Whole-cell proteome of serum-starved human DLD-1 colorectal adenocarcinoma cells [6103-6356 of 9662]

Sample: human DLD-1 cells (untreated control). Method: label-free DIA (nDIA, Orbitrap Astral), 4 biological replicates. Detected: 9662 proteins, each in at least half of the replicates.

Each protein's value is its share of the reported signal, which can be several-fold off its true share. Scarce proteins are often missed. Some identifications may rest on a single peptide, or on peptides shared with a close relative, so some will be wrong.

rank	gene_name	name	amount (ppm)	detected_in
6103	KDM5A	Lysine-specific demethylase 5A	10	4/4
6104	CYHR1	Cysteine and histidine-rich protein 1	10	4/4
6105	PRPF40B	Pre-mRNA-processing factor 40 homolog B	10	4/4
6106	CTDNEP1	CTD nuclear envelope phosphatase 1	10	4/4
6107	IGF2BP1	Insulin-like growth factor 2 mRNA-binding protein 1	10	2/4
6108	TMEM115	Transmembrane protein 115	10	4/4
6109	SH3YL1	SH3 domain-containing YSC84-like protein 1	10	4/4
6110	MRPL35	Large ribosomal subunit protein bL35m	10	4/4
6111	HSCB	Iron-sulfur cluster co-chaperone protein HscB	10	4/4
6112	APLF	Aprataxin and PNK-like factor	10	4/4
6113	TEX2	Testis-expressed protein 2	10	4/4
6114	TMEM63A	Mechanosensitive cation channel TMEM63A	10	4/4
6115	TBC1D22B	TBC1 domain family member 22B	10	4/4
6116	DDHD1	Phospholipase DDHD1	10	4/4
6117	SAC3D1	SAC3 domain-containing protein 1	10	4/4
6118	CYTH1	Cytohesin-1	10	4/4
6119	SUPT7L	STAGA complex 65 subunit gamma	10	4/4
6120	MAGI3	Membrane-associated guanylate kinase, WW and PDZ domain-containing protein 3	10	4/4
6121	CDCA2	Cell division cycle-associated protein 2	10	4/4
6122	CIR1	Corepressor interacting with RBPJ 1	10	4/4
6123	IFRD1	Interferon-related developmental regulator 1	10	4/4
6124	CCNC	Cyclin-C	10	4/4
6125	RPUSD4	Pseudouridylate synthase RPUSD4, mitochondrial	10	4/4
6126	NCOA6	Nuclear receptor coactivator 6	10	4/4
6127	AGMAT	Guanidino acid hydrolase, mitochondrial	10	4/4
6128	ARMH3	Armadillo-like helical domain-containing protein 3	10	4/4
6129	NYNRIN	Protein NYNRIN	10	4/4
6130	SLF1	SMC5-SMC6 complex localization factor protein 1	10	4/4
6131	VANGL1	Vang-like protein 1	10	4/4
6132	TWSG1	Twisted gastrulation protein homolog 1	10	4/4
6133	BSCL2	Seipin	10	4/4
6134	CPNE2	Copine-2	10	4/4
6135	MMP24OS	Protein MMP24OS	10	4/4
6136	CAPN15	Calpain-15	10	4/4
6137	FRK	Tyrosine-protein kinase FRK	10	4/4
6138	TRAPPC2/TRAPPC2B	Trafficking protein particle complex subunit 2	10	4/4
6139	RIPK2	Receptor-interacting serine/threonine-protein kinase 2	10	4/4
6140	NAP1L5	Nucleosome assembly protein 1-like 5	10	4/4
6141	TRMU	Mitochondrial tRNA-specific 2-thiouridylase 1	10	4/4
6142	ADPRH	ADP-ribosylhydrolase ARH1	10	4/4
6143	BTD	Biotinidase	9.9	4/4
6144	UBTD1	Ubiquitin domain-containing protein 1	9.9	4/4
6145	HEATR5B	HEAT repeat-containing protein 5B	9.9	4/4
6146	POMK	Protein O-mannose kinase	9.9	4/4
6147	TRMT13	tRNA:m(4)X modification enzyme TRM13 homolog	9.9	4/4
6148	CXXC5	CXXC-type zinc finger protein 5	9.9	4/4
6149	GNA12	Guanine nucleotide-binding protein subunit alpha-12	9.9	4/4
6150	VPS8	Vacuolar protein sorting-associated protein 8 homolog	9.9	4/4
6151	RNF170	E3 ubiquitin-protein ligase RNF170	9.9	4/4
6152	FBXO21	F-box only protein 21	9.9	4/4
6153	AMMECR1	Nuclear protein AMMECR1	9.9	4/4
6154	PCIF1	mRNA (2'-O-methyladenosine-N(6)-)-methyltransferase	9.9	4/4
6155	ATF2	Cyclic AMP-dependent transcription factor ATF-2	9.9	4/4
6156	PHF10	PHD finger protein 10	9.9	4/4
6157	APH1A	Gamma-secretase subunit APH-1A	9.9	4/4
6158	TGIF1	Homeobox protein TGIF1	9.9	4/4
6159	CMIP	C-Maf-inducing protein	9.9	4/4
6160	CHSY1	Chondroitin sulfate synthase 1	9.9	4/4
6161	SNX24	Sorting nexin-24	9.9	4/4
6162	NSMAF	Protein FAN	9.8	4/4
6163	ANKRD52	Serine/threonine-protein phosphatase 6 regulatory ankyrin repeat subunit C	9.8	4/4
6164	NOPCHAP1	NOP protein chaperone 1	9.8	4/4
6165	SMG6	Telomerase-binding protein EST1A	9.8	4/4
6166	CABIN1	Calcineurin-binding protein cabin-1	9.8	4/4
6167	RAD51	DNA repair protein RAD51 homolog 1	9.8	4/4
6168	HOOK2	Protein Hook homolog 2	9.8	4/4
6169	NFKBIB	NF-kappa-B inhibitor beta	9.8	4/4
6170	EXT2	Exostosin-2	9.8	4/4
6171	TMBIM1	Protein lifeguard 3	9.8	4/4
6172	RECQL5	ATP-dependent DNA helicase Q5	9.8	4/4
6173	LITAF	Lipopolysaccharide-induced tumor necrosis factor-alpha factor	9.8	4/4
6174	ALG3	Dol-P-Man:Man(5)GlcNAc(2)-PP-Dol alpha-1,3-mannosyltransferase	9.8	4/4
6175	MEX3D	RNA-binding protein MEX3D	9.8	4/4
6176	CUEDC2	CUE domain-containing protein 2	9.8	4/4
6177	HNF1A	Hepatocyte nuclear factor 1-alpha	9.8	4/4
6178	HYI	Putative hydroxypyruvate isomerase	9.8	4/4
6179	ARHGAP30	Rho GTPase-activating protein 30	9.8	3/4
6180	MAP4K3	Mitogen-activated protein kinase kinase kinase kinase 3	9.8	4/4
6181	TESK1	Dual specificity testis-specific protein kinase 1	9.8	3/4
6182	NUFIP1	FMR1-interacting protein NUFIP1	9.8	4/4
6183	CWF19L2	CWF19-like protein 2	9.7	4/4
6184	DTWD2	tRNA-uridine aminocarboxypropyltransferase 2	9.7	4/4
6185	POLR3F	DNA-directed RNA polymerase III subunit RPC6	9.7	4/4
6186	PGK2	Phosphoglycerate kinase 2	9.7	4/4
6187	CENPI	Centromere protein I	9.7	4/4
6188	GTF3C6	General transcription factor 3C polypeptide 6	9.7	4/4
6189	SDHAF4	Succinate dehydrogenase assembly factor 4, mitochondrial	9.7	4/4
6190	TMEM128	Transmembrane protein 128	9.7	4/4
6191	RAB29	Ras-related protein Rab-7L1	9.7	4/4
6192	EPHB4	Ephrin type-B receptor 4	9.7	4/4
6193	UCK1	Uridine-cytidine kinase 1	9.7	4/4
6194	ZBTB8OS	Protein archease	9.7	4/4
6195	SAPCD2	Suppressor APC domain-containing protein 2	9.7	4/4
6196	SELENOS	Selenoprotein S	9.7	4/4
6197	TMEM259	Membralin	9.7	4/4
6198	METTL9	Protein-L-histidine N-pros-methyltransferase	9.7	4/4
6199	ALMS1	Centrosome-associated protein ALMS1	9.7	4/4
6200	MTMR7	Phosphatidylinositol-3-phosphate phosphatase MTMR7	9.7	4/4
6201	SELENOK	Selenoprotein K	9.7	4/4
6202	GEN1	Flap endonuclease GEN homolog 1	9.6	4/4
6203	WDR47	WD repeat-containing protein 47	9.6	4/4
6204	MAGI1	Membrane-associated guanylate kinase, WW and PDZ domain-containing protein 1	9.6	4/4
6205	RASSF8	Ras association domain-containing protein 8	9.6	4/4
6206	PPP2R3A	Serine/threonine-protein phosphatase 2A regulatory subunit B'' subunit alpha	9.6	4/4
6207	NCR3LG1	Natural cytotoxicity triggering receptor 3 ligand 1	9.6	4/4
6208	MAPK9	Mitogen-activated protein kinase 9	9.6	4/4
6209	TLK2	Serine/threonine-protein kinase tousled-like 2	9.6	4/4
6210	ABCA8	ABC-type organic anion transporter ABCA8	9.6	3/4
6211	KBTBD4	Kelch repeat and BTB domain-containing protein 4	9.6	4/4
6212	BLM	RecQ-like DNA helicase BLM	9.6	4/4
6213	DYNC2I2	Cytoplasmic dynein 2 intermediate chain 2	9.6	4/4
6214	TULP3	Tubby-related protein 3	9.6	4/4
6215	MGRN1	E3 ubiquitin-protein ligase MGRN1	9.6	4/4
6216	FAM86B2/FAM86B1	Putative protein N-methyltransferase FAM86B2	9.6	4/4
6217	DMAC1	Distal membrane-arm assembly complex protein 1	9.6	4/4
6218	ZNF24	Zinc finger protein 24	9.6	4/4
6219	MED28	Mediator of RNA polymerase II transcription subunit 28	9.6	4/4
6220	PHKA1	Phosphorylase b kinase regulatory subunit alpha, skeletal muscle isoform	9.6	4/4
6221	CNPY4	Protein canopy homolog 4	9.6	4/4
6222	TANK	TRAF family member-associated NF-kappa-B activator	9.6	4/4
6223	SLC25A29	Mitochondrial basic amino acids transporter	9.6	4/4
6224	TYW1	S-adenosyl-L-methionine-dependent tRNA 4-demethylwyosine synthase TYW1	9.6	4/4
6225	CHCHD7	Coiled-coil-helix-coiled-coil-helix domain-containing protein 7	9.6	4/4
6226	VMA22	Vacuolar ATPase assembly protein VMA22	9.5	4/4
6227	BMP2K	BMP-2-inducible protein kinase	9.5	4/4
6228	MLLT3	Protein AF-9	9.5	4/4
6229	MLST8	Target of rapamycin complex subunit LST8	9.5	4/4
6230	ARL4C	ADP-ribosylation factor-like protein 4C	9.5	4/4
6231	PTCD2	Pentatricopeptide repeat-containing protein 2, mitochondrial	9.5	4/4
6232	MIS18A	Protein Mis18-alpha	9.5	4/4
6233	NBR1	Next to BRCA1 gene 1 protein	9.5	4/4
6234	ST7	Suppressor of tumorigenicity 7 protein	9.5	4/4
6235	SLC25A52	Mitochondrial nicotinamide adenine dinucleotide transporter SLC25A52	9.5	4/4
6236	MARVELD3	MARVEL domain-containing protein 3	9.5	4/4
6237	TAF9B	Transcription initiation factor TFIID subunit 9B	9.5	4/4
6238	CMTM8	CKLF-like MARVEL transmembrane domain-containing protein 8	9.5	4/4
6239	RBBP8NL	RBBP8 N-terminal-like protein	9.5	4/4
6240	DNAL4	Dynein axonemal light chain 4	9.5	4/4
6241	CLCN7	H(+)/Cl(-) exchange transporter 7	9.5	4/4
6242	TAB2	TGF-beta-activated kinase 1 and MAP3K7-binding protein 2	9.5	4/4
6243	EIF4ENIF1	Eukaryotic translation initiation factor 4E transporter	9.5	4/4
6244	LRCH3	DISP complex protein LRCH3	9.5	4/4
6245	LCN2	Neutrophil gelatinase-associated lipocalin	9.5	4/4
6246	NAA38	N-alpha-acetyltransferase 38, NatC auxiliary subunit	9.4	4/4
6247	CWC25	Pre-mRNA-splicing factor CWC25 homolog	9.4	4/4
6248	ZIC2	Zinc finger protein ZIC 2	9.4	4/4
6249	SPG11	Spatacsin	9.4	4/4
6250	ATP9B	Probable phospholipid-transporting ATPase IIB	9.4	4/4
6251	ATP11A	Phospholipid-transporting ATPase IH	9.4	4/4
6252	C14orf119	Uncharacterized protein C14orf119	9.4	4/4
6253	KAT5	Histone acetyltransferase KAT5	9.4	4/4
6254	RSBN1L	Lysine-specific demethylase RSBN1L	9.4	4/4
6255	SZT2	KICSTOR complex protein SZT2	9.4	4/4
6256	FGD4	FYVE, RhoGEF and PH domain-containing protein 4	9.4	4/4
6257	STING1	Stimulator of interferon genes protein	9.4	4/4
6258	SLC9A1	Sodium/hydrogen exchanger 1	9.4	4/4
6259	TMEM62	Transmembrane protein 62	9.4	4/4
6260	KHDRBS3	KH domain-containing, RNA-binding, signal transduction-associated protein 3	9.4	4/4
6261	NSUN6	tRNA (cytosine(72)-C(5))-methyltransferase NSUN6	9.4	4/4
6262	ING2	Inhibitor of growth protein 2	9.4	4/4
6263	CAMLG	Guided entry of tail-anchored proteins factor CAMLG	9.4	4/4
6264	TRIM38	E3 ubiquitin-protein ligase TRIM38	9.4	4/4
6265	GPR179	Probable G-protein coupled receptor 179	9.4	4/4
6266	EPHB2	Ephrin type-B receptor 2	9.4	4/4
6267	STK17A	Serine/threonine-protein kinase 17A	9.4	4/4
6268	PRDM2	PR domain zinc finger protein 2	9.4	4/4
6269	AP5M1	AP-5 complex subunit mu-1	9.4	4/4
6270	UBR3	E3 ubiquitin-protein ligase UBR3	9.4	4/4
6271	DERL2	Derlin-2	9.4	4/4
6272	FANCB	Fanconi anemia group B protein	9.4	4/4
6273	MITD1	MIT domain-containing protein 1	9.4	4/4
6274	MTFMT	Methionyl-tRNA formyltransferase, mitochondrial	9.4	4/4
6275	OPHN1	Oligophrenin-1	9.4	4/4
6276	SMYD4	Protein-lysine N-methyltransferase SMYD4	9.4	4/4
6277	ALKBH2	DNA oxidative demethylase ALKBH2	9.4	4/4
6278	MCL1	Induced myeloid leukemia cell differentiation protein Mcl-1	9.4	4/4
6279	IGSF3	Immunoglobulin superfamily member 3	9.4	4/4
6280	DPP4	Dipeptidyl peptidase 4	9.4	4/4
6281	PTEN	Phosphatidylinositol 3,4,5-trisphosphate 3-phosphatase and dual-specificity protein phosphatase PTEN	9.4	4/4
6282	RMI1	RecQ-mediated genome instability protein 1	9.4	4/4
6283	MAP2K7	Dual specificity mitogen-activated protein kinase kinase 7	9.4	4/4
6284	RALGPS2	Ras-specific guanine nucleotide-releasing factor RalGPS2	9.3	4/4
6285	CLCN5	H(+)/Cl(-) exchange transporter 5	9.3	4/4
6286	CLCNKB	Chloride channel protein ClC-Kb	9.3	4/4
6287	DCAF6	DDB1- and CUL4-associated factor 6	9.3	4/4
6288	SLC35B3	Adenosine 3'-phospho 5'-phosphosulfate transporter 2	9.3	4/4
6289	KMT2D	Histone-lysine N-methyltransferase 2D	9.3	4/4
6290	KBTBD7	Kelch repeat and BTB domain-containing protein 7	9.3	4/4
6291	LRRC14	Leucine-rich repeat-containing protein 14	9.3	4/4
6292	TYW3	tRNA wybutosine-synthesizing protein 3 homolog	9.3	4/4
6293	WIPI2	WD repeat domain phosphoinositide-interacting protein 2	9.3	4/4
6294	CASC3	Protein CASC3	9.3	4/4
6295	RBM45	RNA-binding protein 45	9.3	4/4
6296	ABCB8	Mitochondrial potassium channel ATP-binding subunit	9.3	4/4
6297	WRN	Bifunctional 3'-5' exonuclease/ATP-dependent helicase WRN	9.3	4/4
6298	ZNF292	Zinc finger protein 292	9.3	4/4
6299	FBXO28	F-box only protein 28	9.3	4/4
6300	GSE1	Genetic suppressor element 1	9.3	4/4
6301	TTC7A	Tetratricopeptide repeat protein 7A	9.3	4/4
6302	FAM117B	Protein FAM117B	9.3	4/4
6303	ZNF800	Zinc finger protein 800	9.2	4/4
6304	CDC42EP3	Cdc42 effector protein 3	9.2	4/4
6305	MSANTD2	Myb/SANT-like DNA-binding domain-containing protein 2	9.2	4/4
6306	STXBP5	Syntaxin-binding protein 5	9.2	4/4
6307	ZFYVE1	Zinc finger FYVE domain-containing protein 1	9.2	4/4
6308	UPRT	Uracil phosphoribosyltransferase homolog	9.2	4/4
6309	STARD13	StAR-related lipid transfer protein 13	9.2	4/4
6310	ASH1L	Histone-lysine N-methyltransferase ASH1L	9.2	4/4
6311	PLD2	Phospholipase D2	9.2	4/4
6312	TARBP1	tRNA (guanosine(18)-2'-O)-methyltransferase TARBP1	9.2	4/4
6313	PLEKHA7	Pleckstrin homology domain-containing family A member 7	9.2	4/4
6314	SIK3	Serine/threonine-protein kinase SIK3	9.2	4/4
6315	GSTM1	Glutathione S-transferase Mu 1	9.2	4/4
6316	C9orf40	Uncharacterized protein C9orf40	9.2	4/4
6317	CLIC5	Chloride intracellular channel protein 5	9.2	4/4
6318	SLC7A11	Cystine/glutamate transporter	9.2	4/4
6319	USP38	Ubiquitin carboxyl-terminal hydrolase 38	9.2	4/4
6320	TPRN	Taperin	9.2	4/4
6321	NCOA3	Nuclear receptor coactivator 3	9.2	4/4
6322	PLEKHA6	Pleckstrin homology domain-containing family A member 6	9.1	4/4
6323	ADAP1	Arf-GAP with dual PH domain-containing protein 1	9.1	4/4
6324	SLC25A35	Solute carrier family 25 member 35	9.1	4/4
6325	UQCC4	Ubiquinol-cytochrome c reductase complex assembly factor 4	9.1	4/4
6326	ESAM	Endothelial cell-selective adhesion molecule	9.1	4/4
6327	PLEKHO2	Pleckstrin homology domain-containing family O member 2	9.1	4/4
6328	BAP1	Ubiquitin carboxyl-terminal hydrolase BAP1	9.1	4/4
6329	ATRN	Attractin	9.1	4/4
6330	SLC19A1	Reduced folate transporter	9.1	4/4
6331	FOXJ3	Forkhead box protein J3	9.1	4/4
6332	LPIN1	Phosphatidate phosphatase LPIN1	9.1	4/4
6333	SKA2	Spindle and kinetochore-associated protein 2	9.1	4/4
6334	TLK1	Serine/threonine-protein kinase tousled-like 1	9.1	4/4
6335	FASTKD3	FAST kinase domain-containing protein 3, mitochondrial	9.1	4/4
6336	WDR7	WD repeat-containing protein 7	9.1	4/4
6337	ABHD4	(Lyso)-N-acylphosphatidylethanolamine lipase	9.1	4/4
6338	LAGE3	EKC/KEOPS complex subunit LAGE3	9.1	4/4
6339	GRB14	Growth factor receptor-bound protein 14	9.1	4/4
6340	WDR62	WD repeat-containing protein 62	9.1	4/4
6341	NTHL1	Endonuclease III-like protein 1	9.1	4/4
6342	LRIF1	Ligand-dependent nuclear receptor-interacting factor 1	9.1	4/4
6343	PCBD2	Pterin-4-alpha-carbinolamine dehydratase 2	9.1	4/4
6344	CTIF	CBP80/20-dependent translation initiation factor	9.1	4/4
6345	SELENOF	Selenoprotein F	9.1	4/4
6346	NTAN1	Protein N-terminal asparagine amidohydrolase	9	4/4
6347	FOSL2	Fos-related antigen 2	9	4/4
6348	C1orf50	Uncharacterized protein C1orf50	9	4/4
6349	SHROOM2	Protein Shroom2	9	4/4
6350	NDN	Necdin	9	4/4
6351	CCDC117	Coiled-coil domain-containing protein 117	9	4/4
6352	WDCP	WD repeat and coiled-coil-containing protein	9	4/4
6353	SGPP1	Sphingosine-1-phosphate phosphatase 1	9	4/4
6354	LETMD1	LETM1 domain-containing protein 1	9	4/4
6355	FAM210B	Protein FAM210B, mitochondrial	9	4/4
6356	SKI	Ski oncogene	9	4/4